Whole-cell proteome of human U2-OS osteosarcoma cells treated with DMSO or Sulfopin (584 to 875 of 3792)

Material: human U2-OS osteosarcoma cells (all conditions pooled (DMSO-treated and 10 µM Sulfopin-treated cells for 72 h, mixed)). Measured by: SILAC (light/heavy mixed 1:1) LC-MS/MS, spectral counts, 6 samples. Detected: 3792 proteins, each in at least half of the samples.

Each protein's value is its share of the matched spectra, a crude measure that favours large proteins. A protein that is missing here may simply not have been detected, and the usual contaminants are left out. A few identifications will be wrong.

584. VDAC3 – Non-selective voltage-gated ion channel VDAC3  410 ppm
585. BMS1 – Ribosome biogenesis protein BMS1 homolog  410 ppm
586. DNAJA1 – DnaJ homolog subfamily A member 1  410 ppm
587. SART1 – U4/U6.U5 tri-snRNP-associated protein 1  410 ppm
588. CYRIA/CYRIB – CYFIP-related Rac1 interactor A  410 ppm
589. DKC1 – H/ACA ribonucleoprotein complex subunit DKC1  410 ppm
590. RPS15A – Small ribosomal subunit protein uS8  410 ppm
591. TXNDC5 – Thioredoxin domain-containing protein 5  410 ppm
592. ATL3 – Atlastin-3  410 ppm
593. H3C1/H3-4/H3-5 – Histone H3.1  410 ppm
594. KPNA4 – Importin subunit alpha-3  410 ppm
595. CLUH/PCDHAC2 – Clustered mitochondria protein homolog  410 ppm
596. CCDC47 – PAT complex subunit CCDC47  410 ppm
597. VAPA – Vesicle-associated membrane protein-associated protein A  410 ppm
598. SRSF2 – Serine/arginine-rich splicing factor 2  410 ppm
599. ADSL – Adenylosuccinate lyase  410 ppm
600. ARCN1 – Coatomer subunit delta  400 ppm
601. AHNAK2 – Protein AHNAK2  400 ppm
602. MAP1B – Microtubule-associated protein 1B  400 ppm
603. NMT1 – Glycylpeptide N-tetradecanoyltransferase 1  400 ppm
604. FHL2 – Four and a half LIM domains protein 2  400 ppm
605. FXR1 – RNA-binding protein FXR1  400 ppm
606. SRP68 – Signal recognition particle subunit SRP68  400 ppm
607. ARHGAP1 – Rho GTPase-activating protein 1  400 ppm
608. ABCF1 – ATP-binding cassette sub-family F member 1  400 ppm
609. NUP214 – Nuclear pore complex protein Nup214  400 ppm
610. RAB25/RAB11A/RAB11B – Ras-related protein Rab-25  400 ppm
611. HNRNPUL1 – Heterogeneous nuclear ribonucleoprotein U-like protein 1  400 ppm
612. ATP5PO – ATP synthase peripheral stalk subunit OSCP, mitochondrial  400 ppm
613. UBAP2L – Ubiquitin-associated protein 2-like  390 ppm
614. ADH5 – Alcohol dehydrogenase class-3  390 ppm
615. RPL11 – Large ribosomal subunit protein uL5  390 ppm
616. USO1 – General vesicular transport factor p115  390 ppm
617. CTNNB1 – Catenin beta-1  390 ppm
618. APOBEC3A/APOBEC3B – DNA dC->dU-editing enzyme APOBEC-3A  390 ppm
619. TUBB3 – Tubulin beta-3 chain  390 ppm
620. LARP1 – La-related protein 1  390 ppm
621. ACACB/ACACA – Acetyl-CoA carboxylase 2  390 ppm
622. CBR1 – Carbonyl reductase [NADPH] 1  390 ppm
623. EIF4B – Eukaryotic translation initiation factor 4B  390 ppm
624. HNRNPDL – Heterogeneous nuclear ribonucleoprotein D-like  390 ppm
625. KPNA5/KPNA6 – Importin subunit alpha-6  390 ppm
626. UBQLN1 – Ubiquilin-1  390 ppm
627. MAPK1/MAPK4/MAPK6 – Mitogen-activated protein kinase 1  390 ppm
628. CTNND1 – Catenin delta-1  390 ppm
629. SRRT – Serrate RNA effector molecule homolog  390 ppm
630. HCFC1/HCFC2 – Host cell factor 1  390 ppm
631. SLC25A13 – Electrogenic aspartate/glutamate antiporter SLC25A13, mitochondrial  390 ppm
632. BTF3 – Transcription factor BTF3  390 ppm
633. SERBP1 – SERPINE1 mRNA-binding protein 1  390 ppm
634. TK1 – Thymidine kinase, cytosolic  390 ppm
635. ALDH1A2/ALDH1A1/ALDH2 – Retinal dehydrogenase 2  390 ppm
636. DDX46 – Probable ATP-dependent RNA helicase DDX46  380 ppm
637. THRAP3 – Thyroid hormone receptor-associated protein 3  380 ppm
638. NUP205 – Nuclear pore complex protein Nup205  380 ppm
639. GPS1 – COP9 signalosome complex subunit 1  380 ppm
640. GRSF1 – G-rich sequence factor 1  380 ppm
641. AIMP2 – Aminoacyl tRNA synthase complex-interacting multifunctional protein 2  380 ppm
642. BAZ1B – Tyrosine-protein kinase BAZ1B  380 ppm
643. SMU1 – WD40 repeat-containing protein SMU1  380 ppm
644. RPL18 – Large ribosomal subunit protein eL18  380 ppm
645. EIF3F – Eukaryotic translation initiation factor 3 subunit F  380 ppm
646. TIPRL – TIP41-like protein  380 ppm
647. ANXA7 – Annexin A7  380 ppm
648. WDR12 – Ribosome biogenesis protein WDR12  380 ppm
649. EHD1 – EH domain-containing protein 1  380 ppm
650. RFC2 – Replication factor C subunit 2  380 ppm
651. YWHAH – 14-3-3 protein eta  380 ppm
652. CORO6/CORO1C – Coronin-6  370 ppm
653. PFKM – ATP-dependent 6-phosphofructokinase, muscle type  370 ppm
654. AK2 – Adenylate kinase 2, mitochondrial  370 ppm
655. TARDBP – TAR DNA-binding protein 43  370 ppm
656. SON – Protein SON  370 ppm
657. MTAP – S-methyl-5'-thioadenosine phosphorylase  370 ppm
658. USP39 – Ubiquitin carboxyl-terminal hydrolase 39  370 ppm
659. PRDX2 – Peroxiredoxin-2  370 ppm
660. ADK – Adenosine kinase  370 ppm
661. HNRNPAB – Heterogeneous nuclear ribonucleoprotein A/B  370 ppm
662. DUT – Deoxyuridine 5'-triphosphate nucleotidohydrolase, mitochondrial  370 ppm
663. NUP160 – Nuclear pore complex protein Nup160  370 ppm
664. WARS1 – Tryptophan--tRNA ligase, cytoplasmic  370 ppm
665. PFN2 – Profilin-2  370 ppm
666. ARPC1B – Actin-related protein 2/3 complex subunit 1B  370 ppm
667. YWHAG – 14-3-3 protein gamma  370 ppm
668. CD44 – CD44 antigen  370 ppm
669. HNRNPH3 – Heterogeneous nuclear ribonucleoprotein H3  370 ppm
670. ATAD2 – ATPase family AAA domain-containing protein 2  360 ppm
671. AP1G1 – AP-1 complex subunit gamma-1  360 ppm
672. CALU – Calumenin  360 ppm
673. DLD – Dihydrolipoyl dehydrogenase, mitochondrial  360 ppm
674. PSMA4 – Proteasome subunit alpha type-4  360 ppm
675. RDX – Radixin  360 ppm
676. RPL14 – Large ribosomal subunit protein eL14  360 ppm
677. RNPEP – Aminopeptidase B  360 ppm
678. HARS1 – Histidine--tRNA ligase, cytoplasmic  360 ppm
679. ENO2 – Gamma-enolase  360 ppm
680. UGGT2/UGGT1 – UDP-glucose:glycoprotein glucosyltransferase 2  360 ppm
681. MACF1 – Microtubule-actin cross-linking factor 1, isoforms 6/7  360 ppm
682. PPAT – Amidophosphoribosyltransferase  360 ppm
683. NNMT – Nicotinamide N-methyltransferase  360 ppm
684. MIF – Macrophage migration inhibitory factor  360 ppm
685. KIF2C – Kinesin-like protein KIF2C  360 ppm
686. MAGEB2/MAGEB4/MAGEB1/… – Melanoma-associated antigen B2  360 ppm
687. SLC25A6 – ADP/ATP translocase 3  360 ppm
688. RBM25 – RNA-binding protein 25  360 ppm
689. PPME1 – Protein phosphatase methylesterase 1  360 ppm
690. PDLIM4 – PDZ and LIM domain protein 4  360 ppm
691. RPA1 – Replication protein A 70 kDa DNA-binding subunit  360 ppm
692. EIF5 – Eukaryotic translation initiation factor 5  350 ppm
693. SMC3 – Structural maintenance of chromosomes protein 3  350 ppm
694. ECPAS – Proteasome adapter and scaffold protein ECM29  350 ppm
695. BUB3 – Mitotic checkpoint protein BUB3  350 ppm
696. PSMD5 – 26S proteasome non-ATPase regulatory subunit 5  350 ppm
697. SAFB – Scaffold attachment factor B1  350 ppm
698. RPL27 – Large ribosomal subunit protein eL27  350 ppm
699. FARSA – Phenylalanine--tRNA ligase alpha subunit  350 ppm
700. FERMT2 – Fermitin family homolog 2  350 ppm
701. EWSR1 – RNA-binding protein EWS  350 ppm
702. DDX42 – ATP-dependent RNA helicase DDX42  350 ppm
703. MAP2K1 – Dual specificity mitogen-activated protein kinase kinase 1  350 ppm
704. NCAPG – Condensin complex subunit 3  350 ppm
705. CALD1 – Caldesmon  350 ppm
706. RAB2A – Ras-related protein Rab-2A  350 ppm
707. NUDT5 – ADP-sugar pyrophosphatase  340 ppm
708. SUPT5H – Transcription elongation factor SPT5  340 ppm
709. TBCD – Tubulin-specific chaperone D  340 ppm
710. RPLP2 – Large ribosomal subunit protein P2  340 ppm
711. SARS1 – Serine--tRNA ligase, cytoplasmic  340 ppm
712. ALCAM – CD166 antigen  340 ppm
713. TALDO1 – Transaldolase  340 ppm
714. NUDT21 – Cleavage and polyadenylation specificity factor subunit 5  340 ppm
715. APMAP – Adipocyte plasma membrane-associated protein  340 ppm
716. PDXK – Pyridoxal kinase  340 ppm
717. SEPTIN11 – Septin-11  340 ppm
718. EPB41L3 – Band 4.1-like protein 3  340 ppm
719. IGF2R – Cation-independent mannose-6-phosphate receptor  340 ppm
720. TXN – Thioredoxin  340 ppm
721. RPS24 – Small ribosomal subunit protein eS24  340 ppm
722. TUBG1/TUBG2 – Tubulin gamma-1 chain  340 ppm
723. CSNK2A1/CSNK2A3 – Casein kinase II subunit alpha  340 ppm
724. PRDX4 – Peroxiredoxin-4  340 ppm
725. RPS23 – Small ribosomal subunit protein uS12  340 ppm
726. BCAT1 – Branched-chain-amino-acid aminotransferase, cytosolic  340 ppm
727. WDR43 – WD repeat-containing protein 43  340 ppm
728. FHOD1 – FH1/FH2 domain-containing protein 1  340 ppm
729. EIF2B3 – Translation initiation factor eIF2B subunit gamma  340 ppm
730. RPS11 – Small ribosomal subunit protein uS17  340 ppm
731. PSMD4 – 26S proteasome non-ATPase regulatory subunit 4  340 ppm
732. PDHB – Pyruvate dehydrogenase E1 component subunit beta, mitochondrial  340 ppm
733. SUGT1 – Protein SGT1 homolog  340 ppm
734. TCERG1/TCERG1L – Transcription elongation regulator 1  330 ppm
735. PREP – Prolyl endopeptidase  330 ppm
736. SCFD1 – Sec1 family domain-containing protein 1  330 ppm
737. RPS20 – Small ribosomal subunit protein uS10  330 ppm
738. RPL21 – Large ribosomal subunit protein eL21  330 ppm
739. GRHPR – Glyoxylate reductase/hydroxypyruvate reductase  330 ppm
740. WBP11 – WW domain-binding protein 11  330 ppm
741. DBN1 – Drebrin  330 ppm
742. ZYX – Zyxin  330 ppm
743. DDX27 – Probable ATP-dependent RNA helicase DDX27  330 ppm
744. FAM98B – Protein FAM98B  330 ppm
745. TRA2B – Transformer-2 protein homolog beta  330 ppm
746. SUB1 – Activated RNA polymerase II transcriptional coactivator p15  330 ppm
747. NUTF2 – Nuclear transport factor 2  330 ppm
748. CDC37 – Hsp90 co-chaperone Cdc37  330 ppm
749. RFC5 – Replication factor C subunit 5  330 ppm
750. PELP1 – Proline-, glutamic acid- and leucine-rich protein 1  330 ppm
751. PYGL – Glycogen phosphorylase, liver form  330 ppm
752. HNRNPUL2 – Heterogeneous nuclear ribonucleoprotein U-like protein 2  330 ppm
753. TUBA1A – Tubulin alpha-1A chain  320 ppm
754. SEC22B – Vesicle-trafficking protein SEC22b  320 ppm
755. APEH – Acylamino-acid-releasing enzyme  320 ppm
756. NOLC1 – Nucleolar and coiled-body phosphoprotein 1  320 ppm
757. PTPN1 – Tyrosine-protein phosphatase non-receptor type 1  320 ppm
758. EIF4E1B/EIF4E – Eukaryotic translation initiation factor 4E type 1B  320 ppm
759. ACAT1 – Acetyl-CoA acetyltransferase, mitochondrial  320 ppm
760. FARSB – Phenylalanine--tRNA ligase beta subunit  320 ppm
761. FKBP3 – Peptidyl-prolyl cis-trans isomerase FKBP3  320 ppm
762. NUP133 – Nuclear pore complex protein Nup133  320 ppm
763. RTRAF – RNA transcription, translation and transport factor protein  320 ppm
764. XPO5 – Exportin-5  320 ppm
765. GSPT1 – Eukaryotic peptide chain release factor GTP-binding subunit ERF3A  320 ppm
766. RPL13 – Large ribosomal subunit protein eL13  320 ppm
767. DNMT1 – DNA (cytosine-5)-methyltransferase 1  320 ppm
768. SF1 – Splicing factor 1  320 ppm
769. POR – NADPH--cytochrome P450 reductase  320 ppm
770. U2SURP – U2 snRNP-associated SURP motif-containing protein  320 ppm
771. ERO1B/ERO1A – ERO1-like protein beta  320 ppm
772. DYNC1LI1 – Cytoplasmic dynein 1 light intermediate chain 1  320 ppm
773. HNRNPA0 – Heterogeneous nuclear ribonucleoprotein A0  320 ppm
774. GNB2 – Guanine nucleotide-binding protein G(I)/G(S)/G(T) subunit beta-2  320 ppm
775. SPAG9 – C-Jun-amino-terminal kinase-interacting protein 4  320 ppm
776. DPP3 – Dipeptidyl peptidase 3  320 ppm
777. CCN1 – CCN family member 1  320 ppm
778. RFC3 – Replication factor C subunit 3  320 ppm
779. CNOT1 – CCR4-NOT transcription complex subunit 1  320 ppm
780. NOMO3/NOMO1/NOMO2 – BOS complex subunit NOMO3  310 ppm
781. EDC4 – Enhancer of mRNA-decapping protein 4  310 ppm
782. CPSF6 – Cleavage and polyadenylation specificity factor subunit 6  310 ppm
783. RFC1 – Replication factor C subunit 1  310 ppm
784. WDR36 – WD repeat-containing protein 36  310 ppm
785. CAPRIN1 – Caprin-1  310 ppm
786. RHOQ/CDC42/RHOJ – Rho-related GTP-binding protein RhoQ  310 ppm
787. PRPS1 – Ribose-phosphate pyrophosphokinase 1  310 ppm
788. RANBP17/XPO7 – Ran-binding protein 17  310 ppm
789. HACD3 – Very-long-chain (3R)-3-hydroxyacyl-CoA dehydratase 3  310 ppm
790. MTHFD2 – Bifunctional methylenetetrahydrofolate dehydrogenase/cyclohydrolase, mitochondrial  310 ppm
791. EIF3K – Eukaryotic translation initiation factor 3 subunit K  310 ppm
792. IARS2 – Isoleucine--tRNA ligase, mitochondrial  310 ppm
793. ANXA4 – Annexin A4  310 ppm
794. HMOX1 – Heme oxygenase 1  310 ppm
795. CKB – Creatine kinase B-type  310 ppm
796. FBL – rRNA 2'-O-methyltransferase fibrillarin  300 ppm
797. RFC4 – Replication factor C subunit 4  300 ppm
798. PNPT1 – Polyribonucleotide nucleotidyltransferase 1, mitochondrial  300 ppm
799. SMS – Spermine synthase  300 ppm
800. GDI1 – Rab GDP dissociation inhibitor alpha  300 ppm
801. TBL3 – Transducin beta-like protein 3  300 ppm
802. UFD1 – Ubiquitin recognition factor in ER-associated degradation protein 1  300 ppm
803. DNPEP – Aspartyl aminopeptidase  300 ppm
804. PABPC4L/PABPC4 – Polyadenylate-binding protein 4-like  300 ppm
805. BAG6 – Large proline-rich protein BAG6  300 ppm
806. RIC8A/RIC8B – Chaperone Ric-8A  300 ppm
807. EIF2AK2 – Interferon-induced, double-stranded RNA-activated protein kinase  300 ppm
808. HP1BP3 – Heterochromatin protein 1-binding protein 3  300 ppm
809. ATP6V1B1/ATP6V1B2 – V-type proton ATPase subunit B, kidney isoform  300 ppm
810. COPE – Coatomer subunit epsilon  300 ppm
811. MYO1B – Unconventional myosin-Ib  300 ppm
812. RPS10/RPS10P5 – Small ribosomal subunit protein eS10  300 ppm
813. HDLBP – Vigilin  300 ppm
814. GPD2 – Glycerol-3-phosphate dehydrogenase, mitochondrial  300 ppm
815. RBM12 – RNA-binding protein 12  300 ppm
816. SNRPD3 – Small nuclear ribonucleoprotein Sm D3  300 ppm
817. SNRPA – U1 small nuclear ribonucleoprotein A  300 ppm
818. ST13/ST13P4/ST13P5 – Hsc70-interacting protein  300 ppm
819. STAT3 – Signal transducer and activator of transcription 3  300 ppm
820. PSMB3 – Proteasome subunit beta type-3  300 ppm
821. UBTF – Nucleolar transcription factor 1  300 ppm
822. CAVIN1 – Caveolae-associated protein 1  300 ppm
823. RPL24 – Large ribosomal subunit protein eL24  300 ppm
824. RPS17 – Small ribosomal subunit protein eS17  300 ppm
825. HINT1 – Adenosine 5'-monophosphoramidase HINT1  300 ppm
826. TOMM22 – Mitochondrial import receptor subunit TOM22 homolog  300 ppm
827. NANS – N-acetylneuraminate-9-phosphate synthase  290 ppm
828. RPL32 – Large ribosomal subunit protein eL32  290 ppm
829. CELF2/CELF1 – CUGBP Elav-like family member 2  290 ppm
830. ALDH1B1/ALDH1A3 – Aldehyde dehydrogenase X, mitochondrial  290 ppm
831. GET3 – ATPase GET3  290 ppm
832. NLN – Neurolysin, mitochondrial  290 ppm
833. GNPDA1 – Glucosamine-6-phosphate deaminase 1  290 ppm
834. SDHA – Succinate dehydrogenase [ubiquinone] flavoprotein subunit, mitochondrial  290 ppm
835. MTCH2 – Mitochondrial carrier homolog 2  290 ppm
836. ATXN2L – Ataxin-2-like protein  290 ppm
837. PRKAR2A – cAMP-dependent protein kinase type II-alpha regulatory subunit  290 ppm
838. RAB10 – Ras-related protein Rab-10  290 ppm
839. ARFGAP1 – ADP-ribosylation factor GTPase-activating protein 1  290 ppm
840. ANP32E – Acidic leucine-rich nuclear phosphoprotein 32 family member E  290 ppm
841. NAPA/NAPB – Alpha-soluble NSF attachment protein  290 ppm
842. ACIN1 – Apoptotic chromatin condensation inducer in the nucleus  290 ppm
843. TUBA1C – Tubulin alpha-1C chain  290 ppm
844. TPM3 – Tropomyosin alpha-3 chain  290 ppm
845. RPS21 – Small ribosomal subunit protein eS21  290 ppm
846. WDR3 – WD repeat-containing protein 3  290 ppm
847. SFXN1 – Sideroflexin-1  290 ppm
848. RPS6 – Small ribosomal subunit protein eS6  290 ppm
849. SRPRB – Signal recognition particle receptor subunit beta  290 ppm
850. EIF4H – Eukaryotic translation initiation factor 4H  290 ppm
851. SNX1 – Sorting nexin-1  290 ppm
852. BRIX1 – Ribosome biogenesis protein BRX1 homolog  290 ppm
853. DNM2 – Dynamin-2  290 ppm
854. PSMD14 – 26S proteasome non-ATPase regulatory subunit 14  290 ppm
855. PGM1 – Phosphoglucomutase-1  290 ppm
856. HSPBP1 – Hsp70-binding protein 1  290 ppm
857. RPS14 – Small ribosomal subunit protein uS11  290 ppm
858. NPM3 – Nucleoplasmin-3  280 ppm
859. DRG1 – Developmentally-regulated GTP-binding protein 1  280 ppm
860. COPS3 – COP9 signalosome complex subunit 3  280 ppm
861. ACSL3 – Fatty acid CoA ligase Acsl3  280 ppm
862. PPP1R7 – Protein phosphatase 1 regulatory subunit 7  280 ppm
863. EPHX1 – Epoxide hydrolase 1  280 ppm
864. KPNA3 – Importin subunit alpha-4  280 ppm
865. TUBB8 – Tubulin beta-8 chain  280 ppm
866. RPS26/RPS26P11 – Small ribosomal subunit protein eS26  280 ppm
867. ANP32B – Acidic leucine-rich nuclear phosphoprotein 32 family member B  280 ppm
868. NDUFA9 – NADH dehydrogenase [ubiquinone] 1 alpha subcomplex subunit 9, mitochondrial  280 ppm
869. YARS2 – Tyrosine--tRNA ligase, mitochondrial  280 ppm
870. XPOT – Exportin-T  280 ppm
871. NDUFS1 – NADH-ubiquinone oxidoreductase 75 kDa subunit, mitochondrial  280 ppm
872. TIGAR – Fructose-2,6-bisphosphatase TIGAR  280 ppm
873. ZFR – Zinc finger RNA-binding protein  280 ppm
874. SUPT6H – Transcription elongation factor SPT6  280 ppm
875. SNX32/SNX6 – Sorting nexin-32  280 ppm